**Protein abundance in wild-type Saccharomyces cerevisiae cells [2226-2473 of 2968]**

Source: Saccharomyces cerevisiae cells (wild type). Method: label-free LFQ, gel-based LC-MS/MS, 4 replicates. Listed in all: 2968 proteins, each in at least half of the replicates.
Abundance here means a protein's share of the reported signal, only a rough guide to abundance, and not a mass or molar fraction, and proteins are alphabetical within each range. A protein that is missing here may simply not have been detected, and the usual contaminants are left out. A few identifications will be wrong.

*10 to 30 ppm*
- AIM10 – Probable proline--tRNA ligase, mitochondrial
- AIM18 – Altered inheritance of mitochondria protein 18, mitochondrial
- ALE1 – Lysophospholipid acyltransferase
- ALG8 – Dolichyl pyrophosphate Glc1Man9GlcNAc2 alpha-1,3-glucosyltransferase
- APL3 – AP-2 complex subunit alpha
- APM3 – AP-3 complex subunit mu
- ATE1 – Arginyl-tRNA--protein transferase 1
- ATM1 – Iron-sulfur clusters transporter ATM1, mitochondrial
- AVT7 – Vacuolar amino acid transporter 7
- BUD17 – Putative pyridoxal kinase BUD17
- BUD2 – Inhibitory regulator protein BUD2/CLA2
- BUD3 – Bud site selection protein 3
- CAF4 – CCR4-associated factor 4
- CDC31 – Cell division control protein 31
- CGR1 – rRNA-processing protein CGR1
- COG8 – Conserved oligomeric Golgi complex subunit 8
- COQ8 – Atypical kinase COQ8, mitochondrial
- COX5A/COX5B – Cytochrome c oxidase subunit 5A, mitochondrial
- CWP1 – Cell wall protein CWP1
- DIC1 – Mitochondrial dicarboxylate transporter
- DRN1 – CWF19-like protein DRN1
- DUO1 – DASH complex subunit DUO1
- ECM21 – Protein ECM21
- ECM25 – Protein ECM25
- EDC1 – Enhancer of mRNA-decapping protein 1
- EPT1 – Choline/ethanolaminephosphotransferase 1
- ERV1 – Mitochondrial FAD-linked sulfhydryl oxidase ERV1
- FCF2 – rRNA-processing protein FCF2
- FIS1 – Mitochondrial fission 1 protein
- FMC1 – ATP synthase assembly factor FMC1, mitochondrial
- FTH1 – Iron transporter FTH1
- FUS3 – Mitogen-activated protein kinase FUS3
- FZF1 – Zinc finger protein FZF1
- GAL83 – SNF1 protein kinase subunit beta-3
- GAS5 – 1,3-beta-glucanosyltransferase GAS5
- GID7 – GID complex subunit 7
- GPA1 – Guanine nucleotide-binding protein alpha-1 subunit
- GRS2 – Glycine--tRNA ligase 2
- GYP1 – GTPase-activating protein GYP1
- HER1 – HMG2-induced ER-remodeling protein 1
- HUB1 – Ubiquitin-like modifier HUB1
- HUL5 – E3 ubiquitin-protein ligase HUL5
- HXT6/HXT7 – High-affinity hexose transporter HXT6
- IKI1 – Elongator complex protein 5
- IMO32 – Probable alcohol acetyltransferase
- IMP2' – Sugar utilization regulatory protein IMP2
- IOC3 – ISWI one complex protein 3
- ITC1 – Imitation switch two complex protein 1
- KIN1 – Serine/threonine protein kinase KIN1
- KOG1 – Target of rapamycin complex 1 subunit KOG1
- KTR6 – Mannosyltransferase KTR6
- LAS21 – GPI ethanolamine phosphate transferase 2
- MCD1 – Sister chromatid cohesion protein 1
- MET3 – Sulfate adenylyltransferase
- MPA43 – Protein MPA43
- MPD1 – Protein disulfide-isomerase MPD1
- MRC1 – Mediator of replication checkpoint protein 1
- MRP7 – Large ribosomal subunit protein bL27m
- MRPL1 – Large ribosomal subunit protein uL1m
- MRPL11 – Large ribosomal subunit protein uL10m
- MRPL19 – Large ribosomal subunit protein uL11m
- MRPL20 – Large ribosomal subunit protein mL58
- MRPL25 – Large ribosomal subunit protein mL59
- MRPL38 – Large ribosomal subunit protein uL14m
- MRPL39 – Large ribosomal subunit protein bL33m
- MRPS17 – Small ribosomal subunit protein uS17m
- MRX12 – MIOREX complex component 12
- MUM2 – Protein MUM2
- NAM2 – Leucine--tRNA ligase, mitochondrial
- NCS6 – Cytoplasmic tRNA 2-thiolation protein 1
- NDC1 – Nucleoporin NDC1
- NMD2 – Nonsense-mediated mRNA decay protein 2
- NOP8 – 60S ribosome subunit biogenesis protein NOP8
- NQM1 – Transaldolase NQM1
- NST1 – Stress response protein NST1
- NUS1 – Dehydrodolichyl diphosphate synthase complex subunit NUS1
- OPI1 – Transcriptional repressor OPI1
- OST2 – Dolichyl-diphosphooligosaccharide--protein glycosyltransferase subunit OST2
- OTU2 – OTU domain-containing protein 2
- PAH1 – Phosphatidic acid phosphohydrolase 1
- PBP2 – PAB1-binding protein 2
- PEP8 – Carboxypeptidase Y-deficient protein 8
- PEX14 – Peroxisomal membrane protein PEX14
- PIB2 – Glutamine sensor PIB2
- PIN3 – [PSI+] inducibility protein 3
- PLP1 – Phosducin-like protein 1
- PPM1 – Leucine carboxyl methyltransferase 1
- PRP21 – Pre-mRNA-splicing factor PRP21
- PSF2 – DNA replication complex GINS protein PSF2
- PSK1 – Serine/threonine-protein kinase PSK1
- PSP1 – Protein PSP1
- PST1 – Cell wall mannoprotein PST1
- RAD53 – Serine/threonine-protein kinase RAD53
- RAM1 – Protein farnesyltransferase subunit beta
- RCM1 – 25S rRNA (cytosine(2278)-C(5))-methyltransferase
- REF2 – RNA end formation protein 2
- RIB1 – GTP cyclohydrolase-2
- RIO1 – Serine/threonine-protein kinase RIO1
- RNH201 – Ribonuclease H2 subunit A
- RNT1 – Ribonuclease 3
- RPL15B – Large ribosomal subunit protein eL15B
- RPO41 – DNA-directed RNA polymerase, mitochondrial
- RRP40 – Exosome complex component RRP40
- RSE1 – Pre-mRNA-splicing factor RSE1
- RSM24 – Small ribosomal subunit protein mS35
- RSM27 – Small ribosomal subunit protein mS33
- RSM7 – Small ribosomal subunit protein uS7m
- RTP1 – RNA polymerase II assembly factor RTP1
- SAK1 – SNF1-activating kinase 1
- SAM35 – Sorting assembly machinery 35 kDa subunit
- SCJ1 – DnaJ-related protein SCJ1
- SCM4 – Protein SCM4
- SCW10 – Probable family 17 glucosidase SCW10
- SEM1 – 26S proteasome complex subunit SEM1
- SET1 – Histone-lysine N-methyltransferase, H3 lysine-4 specific
- SHE4 – SWI5-dependent HO expression protein 4
- SIF2 – SIR4-interacting protein SIF2
- SKG1 – Suppressor of lethality of KEX2 GAS1 double null mutant protein 1
- SKI6 – Exosome complex component SKI6
- SKI7 – Superkiller protein 7
- SLM1 – Phosphatidylinositol 4,5-bisphosphate-binding protein SLM1
- SNX4 – Sorting nexin-4
- SPT2 – Protein SPT2
- SPT8 – SAGA complex subunit SPT8
- SRB6 – Mediator of RNA polymerase II transcription subunit 22
- SRP102 – Signal recognition particle receptor subunit beta
- STB3 – Protein STB3
- STE12 – Protein STE12
- STT4 – Phosphatidylinositol 4-kinase STT4
- SWP82 – SWI/SNF global transcription activator complex subunit SWP82
- TAF11 – Transcription initiation factor TFIID subunit 11
- TAF8 – Transcription initiation factor TFIID subunit 8
- TAH11 – Cell division cycle protein CDT1
- TDA1 – Serine/threonine-protein kinase TDA1
- TFB6 – General transcription and DNA repair factor IIH subunit TFB6
- TFC1 – Transcription factor tau 95 kDa subunit
- TFC3 – Transcription factor tau 138 kDa subunit
- TFC7 – Transcription factor tau 55 kDa subunit
- THG1 – tRNA(His) guanylyltransferase
- THP2 – THO complex subunit THP2
- TIM21 – Mitochondrial import inner membrane translocase subunit TIM21
- TLG2 – t-SNARE affecting a late Golgi compartment protein 2
- TMT1 – Trans-aconitate 3-methyltransferase
- TOR2 – Serine/threonine-protein kinase TOR2
- TPK3 – cAMP-dependent protein kinase type 3
- TRE2 – Putative zinc metalloprotease TRE2
- TRS23 – Trafficking protein particle complex subunit 23
- TRS31 – Trafficking protein particle complex subunit 31
- UBX3 – UBX domain-containing protein 3
- UFD1 – Ubiquitin fusion degradation protein 1
- VPS33 – Vacuolar protein sorting-associated protein 33
- VPS54 – Vacuolar protein sorting-associated protein 54
- YCR051W – Ankyrin repeat-containing protein YCR051W
- YCS4 – Condensin complex subunit 1
- YER152C – Uncharacterized protein YER152C
- YHR127W – Uncharacterized protein YHR127W
- YIF1 – Protein transport protein YIF1
- YJL049W – Uncharacterized protein YJL049W
- YMC2 – Carrier protein YMC2, mitochondrial
- YOR1 – Oligomycin resistance ATP-dependent permease YOR1
- YOR111W – dTTP/UTP pyrophosphatase
- YRB30 – Ran-specific GTPase-activating protein 30

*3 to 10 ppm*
- ACF4 – Assembly-complementing factor 4
- ADH4 – Alcohol dehydrogenase 4
- ANB1 – Eukaryotic translation initiation factor 5A-2
- ANR2 – Uncharacterized protein ANR2
- APS1 – AP-1 complex subunit sigma-1
- ATG21 – Autophagy-related protein 21
- ATG33 – Autophagy-related protein 33
- ATP12 – Protein ATP12, mitochondrial
- ATP16 – ATP synthase subunit delta, mitochondrial
- BCS1 – Mitochondrial chaperone BCS1
- BSP1 – F-actin capping regulator BSP1
- BTS1 – Geranylgeranyl pyrophosphate synthase BTS1
- BUD27 – Bud site selection protein 27
- CBP2 – Cytochrome B pre-mRNA-processing protein 2
- CDC123 – Translation initiation factor eIF2 assembly protein
- CLF1 – Pre-mRNA-splicing factor CLF1
- COQ6 – Ubiquinone biosynthesis monooxygenase COQ6, mitochondrial
- CSA1 – CDC5 pindle pole body anchor protein 1
- CST6 – ATF/CREB activator 2
- CUL3 – Cullin-3
- DAM1 – DASH complex subunit DAM1
- DAS2 – Putative uridine kinase DAS2
- DPB2 – DNA polymerase epsilon subunit B
- DPP1 – Diacylglycerol pyrophosphate phosphatase 1
- DUG3 – Probable glutamine amidotransferase DUG3
- ENB1 – Siderophore iron transporter ENB1
- FAF1 – Protein FAF1
- FCP1 – RNA polymerase II subunit A C-terminal domain phosphatase
- FHL1 – Pre-rRNA-processing protein FHL1
- FKH1 – Fork head protein homolog 1
- GCN2 – eIF-2-alpha kinase GCN2
- GEF1 – Anion/proton exchange transporter GEF1
- GTS1 – Protein GTS1
- GYL1 – Probable GTPase-activating protein GYL1
- HRT3 – F-box protein HRT3
- HXT3 – Low-affinity glucose transporter HXT3
- IES2 – Ino eighty subunit 2
- IES3 – Ino eighty subunit 3
- INM2 – Inositol monophosphatase 2
- IRA1 – Inhibitory regulator protein IRA1
- KRE9 – Cell wall synthesis protein KRE9
- KSS1 – Mitogen-activated protein kinase KSS1
- MET8 – Siroheme biosynthesis protein MET8
- MPC1 – Mitochondrial pyruvate carrier 1
- MPE1 – Protein MPE1
- MRP17 – Small ribosomal subunit protein bS6m
- MUP1 – High-affinity methionine permease
- NAR1 – Cytosolic Fe-S cluster assembly factor NAR1
- NBA1 – Protein NBA1
- NCB2 – Negative cofactor 2 complex subunit beta
- NGG1 – SAGA complex subunit NGG1
- NMD4 – Nonsense-mediated decay protein 4
- NPP1 – Ectonucleotide pyrophosphatase/phosphodiesterase 1
- NRP1 – Putative RNA-binding protein involved in heterochromatin assembly
- NSG2 – Protein NSG2
- NVJ1 – Nucleus-vacuole junction protein 1
- ODC2 – Mitochondrial 2-oxodicarboxylate carrier 2
- OM14 – Mitochondrial outer membrane protein OM14
- PAN2 – PAN2-PAN3 deadenylation complex catalytic subunit PAN2
- PMT6 – Dolichyl-phosphate-mannose--protein mannosyltransferase 6
- PPN2 – Zinc-dependent endopolyphosphatase
- PRP40 – Pre-mRNA-processing protein PRP40
- RIM20 – pH-response regulator protein palA/RIM20
- RPL24A – Large ribosomal subunit protein eL24A
- SIR3 – Regulatory protein SIR3
- SIW14 – Inositol diphosphatase SIW14
- SLU7 – Pre-mRNA-splicing factor SLU7
- SMY1 – Kinesin-related protein SMY1
- SNU66 – 66 kDa U4/U6.U5 small nuclear ribonucleoprotein component
- SOG2 – Leucine-rich repeat-containing protein SOG2
- SPB4 – ATP-dependent rRNA helicase SPB4
- SPC24 – Kinetochore protein SPC24
- STE4 – Guanine nucleotide-binding protein subunit beta
- TAF1 – Transcription initiation factor TFIID subunit 1
- TCO89 – Target of rapamycin complex 1 subunit TCO89
- TGL5 – Triacylglycerol lipase 5
- TMN3 – Transmembrane 9 superfamily member 3
- TPT1 – tRNA 2'-phosphotransferase
- TRS33 – Trafficking protein particle complex subunit 33
- UBC7 – Ubiquitin-conjugating enzyme E2 7
- URK1 – Uridine kinase
- VPS9 – Vacuolar protein sorting-associated protein 9
- VTS1 – RNA-binding protein VTS1
- YKR070W – Mitochondrial hydrolase YKR070W
- YMR295C – Uncharacterized protein YMR295C
- YUH1 – Ubiquitin carboxyl-terminal hydrolase YUH1